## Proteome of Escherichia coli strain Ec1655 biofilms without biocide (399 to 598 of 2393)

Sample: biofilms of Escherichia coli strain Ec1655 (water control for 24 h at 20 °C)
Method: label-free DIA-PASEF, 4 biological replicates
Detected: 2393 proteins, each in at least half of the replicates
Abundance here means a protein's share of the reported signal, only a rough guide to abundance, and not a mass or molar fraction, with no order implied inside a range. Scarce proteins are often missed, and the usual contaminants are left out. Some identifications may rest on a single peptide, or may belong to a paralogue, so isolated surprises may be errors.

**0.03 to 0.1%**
Aconitate hydratase A (acnA) [P25516]
Multidrug efflux pump subunit AcrA (acrA) [P0AE06]
Cation/acetate symporter ActP (actP) [P32705]
Aldehyde dehydrogenase B (aldB) [P37685]
Cytoplasmic alpha-amylase (amyA) [P26612]
Protein ApaG (apaG) [P62672]
Adenine phosphoribosyltransferase (apt) [P69503]
Arginine--tRNA ligase (argS) [P11875]
3-dehydroquinate synthase (aroB) [P07639]
Phospho-2-dehydro-3-deoxyheptonate aldolase, Tyr-sensitive (aroF) [P00888]
Shikimate kinase 1 (aroK) [P0A6D7]
Aspartate--tRNA ligase (aspS) [P21889]
N-succinylglutamate 5-semialdehyde dehydrogenase (astD) [P76217]
ATP synthase subunit delta (atpH) [P0ABA4]
Outer membrane protein assembly factor BamB (bamB) [P77774]
Outer membrane protein assembly factor BamD (bamD) [P0AC02]
Bacterioferritin (bfr) [P0ABD3]
Outer membrane lipoprotein Blc (blc) [P0A901]
Blue light- and temperature-regulated antirepressor BluF (bluF) [P75990]
Cytidine deaminase (cdd) [P0ABF6]
Cytidylate kinase (cmk) [P0A6I0]
Chaperedoxin (cnoX) [P77395]
Curli assembly protein CsgC (csgC) [P52107]
CsgBAC operon transcriptional regulatory protein (csgD) [P52106]
Peptide transporter CstA (cstA) [P15078]
D-serine/D-alanine/glycine transporter (cycA) [P0AAE0]
3'(2'),5'-bisphosphate nucleotidase CysQ (cysQ) [P22255]
D-alanyl-D-alanine carboxypeptidase DacA (dacA) [P0AEB2]
Alanine racemase, catabolic (dadX) [P29012]
Dipeptidyl carboxypeptidase (dcp) [P24171]
C4-dicarboxylate transporter DcuA (dcuA) [P0ABN5]
Periplasmic serine endoprotease DegP (degP) [P0C0V0]
Thymidine phosphorylase (deoA) [P07650]
PEP-dependent dihydroxyacetone kinase, ADP-binding subunit DhaL (dhaL) [P76014]
Dimethyl sulfoxide reductase DmsA (dmsA) [P18775]
Chaperone protein DnaJ (dnaJ) [P08622]
Outer membrane lipoprotein DolP (dolP) [P64596]
Diguanylate cyclase DosC (dosC) [P0AA89]
Dipeptide transport ATP-binding protein DppD (dppD) [P0AAG0]
Deoxyuridine 5'-triphosphate nucleotidohydrolase (dut) [P06968]
Probable GTP-binding protein EngB (engB) [P0A6P7]
Iron-sulfur cluster insertion protein ErpA (erpA) [P0ACC3]
Beta-ketoacyl-[acyl-carrier-protein] synthase III (fabH) [P0A6R0]
3-hydroxyacyl-[acyl-carrier-protein] dehydratase FabZ (fabZ) [P0A6Q6]
Long-chain fatty acid transport protein (fadL) [P10384]
Fatty acid metabolism regulator protein (fadR) [P0A8V6]
Fructose-1,6-bisphosphatase class 1 (fbp) [P0A993]
Flagellar motor switch protein FliN (fliN) [P15070]
GTP cyclohydrolase 1 (folE) [P0A6T5]
Galactitol 1-phosphate 5-dehydrogenase (gatD) [P0A9S3]
Glycine dehydrogenase (decarboxylating) (gcvP) [P33195]
Glyoxylate/hydroxypyruvate reductase B (ghrB) [P37666]
Glycerol dehydrogenase (gldA) [P0A9S5]
Glucose-1-phosphate adenylyltransferase (glgC) [P0A6V1]
Glycogen phosphorylase (glgP) [P0AC86]
Phosphoglucosamine mutase (glmM) [P31120]
Glutamine--fructose-6-phosphate aminotransferase [isomerizing] (glmS) [P17169]
Nitrogen regulatory protein GlnK (glnK) [P0AC55]
Glutamine transport ATP-binding protein GlnQ (glnQ) [P10346]
Glutamine--tRNA ligase (glnS) [P00962]
Glycerol-3-phosphate transporter (glpT) [P08194]
Glutamate synthase [NADPH] small chain (gltD) [P09832]
Glycine--tRNA ligase alpha subunit (glyQ) [P00960]
Protein GnsB (gnsB) [P77695]
Protein GrpE (grpE) [P09372]
Glutaredoxin 2 (grxB) [P0AC59]
Glutaredoxin 4 (grxD) [P0AC69]
Protein/nucleic acid deglycase 1 (hchA) [P31658]
Glutamate-1-semialdehyde 2,1-aminomutase (hemL) [P23893]
Protein HemX (hemX) [P09127]
Modulator of FtsH protease HflK (hflK) [P0ABC7]
Purine nucleoside phosphoramidase (hinT) [P0ACE7]
Histidine--tRNA ligase (hisS) [P60906]
Bifunctional protein HldE (hldE) [P76658]
33 kDa chaperonin (hslO) [P0A6Y5]
ATP-dependent protease subunit HslV (hslV) [P0A7B8]
Ketol-acid reductoisomerase (NADP(+)) (ilvC) [P05793]
Catalase-peroxidase (katG) [P13029]
3-deoxy-manno-octulosonate cytidylyltransferase (kdsB) [P04951]
Maltoporin (lamB) [P02943]
Elongation factor 4 (lepA) [P60785]
Signal peptidase I (lepB) [P00803]
Lipoyl synthase (lipA) [P60716]
NAD-dependent malic enzyme (maeA) [P26616]
Maltodextrin phosphorylase (malP) [P00490]
Mannose-6-phosphate isomerase (manA) [P00946]
Macrodomain Ori protein (maoP) [P0ADN2]
Methionine aminopeptidase (map) [P0AE18]
Glucans biosynthesis protein G (mdoG) [P33136]
Alpha-galactosidase (melA) [P06720]
1,4-dihydroxy-2-naphthoyl-CoA synthase (menB) [P0ABU0]
D-methionine-binding lipoprotein MetQ (metQ) [P28635]
Intermembrane phospholipid transport system binding protein MlaC (mlaC) [P0ADV7]
Molybdenum cofactor biosynthesis protein B (moaB) [P0AEZ9]
Mannitol-1-phosphate 5-dehydrogenase (mtlD) [P09424]
NH(3)-dependent NAD(+) synthetase (nadE) [P18843]
Glucosamine-6-phosphate deaminase (nagB) [P0A759]
PTS system N-acetylglucosamine-specific EIICBA component (nagE) [P09323]
Respiratory nitrate reductase 2 beta chain (narY) [P19318]
N-ethylmaleimide reductase (nemA) [P77258]
Ribonucleoside-diphosphate reductase 1 subunit beta (nrdB) [P69924]
Transcriptional repressor NrdR (nrdR) [P0A8D0]
NADH-quinone oxidoreductase subunit C/D (nuoC) [P33599]
NADH-quinone oxidoreductase subunit H (nuoH) [P0AFD4]
GTPase ObgE/CgtA (obgE) [P42641]
DNA-binding dual transcriptional regulator OmpR (ompR) [P0AA16]
Pyridoxine 4-dehydrogenase (pdxI) [P25906]
Phenylalanine--tRNA ligase alpha subunit (pheS) [P08312]
Transcriptional regulatory protein PhoP (phoP) [P23836]
Metalloprotease PmbA (pmbA) [P0AFK0]
NAD(P) transhydrogenase subunit alpha (pntA) [P07001]
NAD(P) transhydrogenase subunit beta (pntB) [P0AB67]
DNA polymerase I (polA) [P00582]
Putrescine-binding periplasmic protein PotF (potF) [P31133]
Periplasmic chaperone PpiD (ppiD) [P0ADY1]
Tail-specific protease (prc) [P23865]
Peptide chain release factor RF2 (prfB) [P07012]
Peptide chain release factor RF3 (prfC) [P0A7I4]
Proline/betaine transporter (proP) [P0C0L7]
Phosphate-binding protein PstS (pstS) [P0AG82]
Phosphoribosylamine--glycine ligase (purD) [P15640]
Amidophosphoribosyltransferase (purF) [P0AG16]
N5-carboxyaminoimidazole ribonucleotide synthase (purK) [P09029]
Phosphoribosylformylglycinamidine synthase (purL) [P15254]
Formate-dependent phosphoribosylglycinamide formyltransferase (purT) [P33221]
Outer membrane lipoprotein RcsF (rcsF) [P69411]
Recombination-associated protein RdgC (rdgC) [P36767]
Glucose-1-phosphate thymidylyltransferase 1 (rfbA) [P37744]
dTDP-4-dehydrorhamnose reductase (rfbD) [P37760]
ATP-dependent RNA helicase RhlB (rhlB) [P0A8J8]
Ribosome maturation factor RimP (rimP) [P0A8A8]
Dual-specificity RNA methyltransferase RlmN (rlmN) [P36979]
Ribosomal large subunit pseudouridine synthase B (rluB) [P37765]
Ribosomal protein uL16 3-hydroxylase (roxA) [P27431]
Ribulose-phosphate 3-epimerase (rpe) [P0AG07]
Large ribosomal subunit protein uL16 (rplP) [P0ADY7]
Large ribosomal subunit protein uL29 (rpmC) [P0A7M6]
RNA polymerase sigma factor RpoD (rpoD) [P00579]
Ribosomal RNA small subunit methyltransferase C (rsmC) [P39406]
L-serine dehydratase 1 (sdaA) [P16095]
Selenide, water dikinase (selD) [P16456]
Negative modulator of initiation of replication (seqA) [P0AFY8]
Superoxide dismutase [Cu-Zn] (sodC) [P0AGD1]
Probable protease SohB (sohB) [P0AG14]
Agmatinase (speB) [P60651]
S-adenosylmethionine decarboxylase proenzyme (speD) [P0A7F6]
Periplasmic chaperone Spy (spy) [P77754]
ATP-dependent RNA helicase SrmB (srmB) [P21507]
Chaperone SurA (surA) [P0ABZ6]
Methyl-accepting chemotaxis protein II (tar) [P07017]
Putative reactive intermediate deaminase TdcF (tdcF) [P0AGL2]
L-threonine 3-dehydrogenase (tdh) [P07913]
Tryptophan synthase beta chain (trpB) [P0A879]
Tyrosine--tRNA ligase (tyrS) [P0AGJ9]
sn-glycerol-3-phosphate-binding periplasmic protein UgpB (ugpB) [P0AG80]
Protein UshA (ushA) [P07024]
Universal stress protein E (uspE) [P0AAC0]
Valine--tRNA ligase (valS) [P07118]
Uncharacterized protein YaeQ (yaeQ) [P0AA97]
Inner membrane protein YagU (yagU) [P0AAA1]
Uncharacterized lipoprotein YajG (yajG) [P0ADA5]
1-deoxyxylulose-5-phosphate synthase YajO (yajO) [P77735]
UPF0250 protein YbeD (ybeD) [P0A8J4]
Uncharacterized protein YbeL (ybeL) [P0AAT9]
Uncharacterized protein YbiB (ybiB) [P30177]
Uncharacterized lipoprotein YbjP (ybjP) [P75818]
Ribosomal protein S12 methylthiotransferase accessory factor YcaO (ycaO) [P75838]
UPF0434 protein YcaR (ycaR) [P0AAZ7]
Uncharacterized protein YccJ (yccJ) [P0AB14]
Probable phosphatase YcdX (ycdX) [P75914]
Chaperone protein YcdY (ycdY) [P75915]
UPF0227 protein YcfP (ycfP) [P0A8E1]
Uncharacterized protein YcgB (ycgB) [P29013]
Ribosome-binding ATPase YchF (ychF) [P0ABU2]
Protein YchN (ychN) [P0AB52]
Protein YciF (yciF) [P21362]
Protein YciI (yciI) [P0AB55]
Protein YciN (yciN) [P0AB61]
Uncharacterized protein YdcY (ydcY) [P64455]
Uncharacterized oxidoreductase YdgJ (ydgJ) [P77376]
Oxidoreductase YdhF (ydhF) [P76187]
Uncharacterized protein YdjY (ydjY) [P76220]
Putative glucose-6-phosphate 1-epimerase (yeaD) [P39173]
UPF0229 protein YeaH (yeaH) [P76235]
Probable transcriptional regulatory protein YebC (yebC) [P0A8A0]
Protein YeeZ (yeeZ) [P0AD12]
Glycine betaine-binding protein YehZ (yehZ) [P33362]
Glutathione S-transferase YfcF (yfcF) [P77544]
Epimerase family protein YfcH (yfcH) [P77775]
UPF0149 protein YgfB (ygfB) [P0A8C4]
tRNA-modifying protein YgfZ (ygfZ) [P0ADE8]
Disulfide-bond oxidoreductase YghU (yghU) [Q46845]
Protein/nucleic acid deglycase 2 (yhbO) [P45470]
Endoribonuclease YicC (yicC) [P23839]
Protein YiiM (yiiM) [P32157]
Inner membrane protein YjcH (yjcH) [P0AF54]
Protein YjdM (yjdM) [P0AFJ1]
Probable L,D-transpeptidase YnhG (ynhG) [P76193]
Probable ketoamine kinase YniA (yniA) [P77739]
Protein YrdA (yrdA) [P0A9W9]